# RHTO_02143 – Actin cortical patch component in Rhodotorula toruloides

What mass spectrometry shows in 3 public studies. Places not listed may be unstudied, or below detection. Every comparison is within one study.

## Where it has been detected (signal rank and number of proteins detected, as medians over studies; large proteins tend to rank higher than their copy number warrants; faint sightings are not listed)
- cultured cells — no. 810 of 2800 (3 studies, 320 to 880)

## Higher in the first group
- 120 h stationary phase vs 48 h exponential phase — Rhodotorula toruloides cells grown on xylose in batch bioreactors — 1.6× (n=3)
- 168 h late stationary phase vs 48 h exponential phase — Rhodotorula toruloides cells grown on xylose in batch bioreactors — 1.5× (n=3)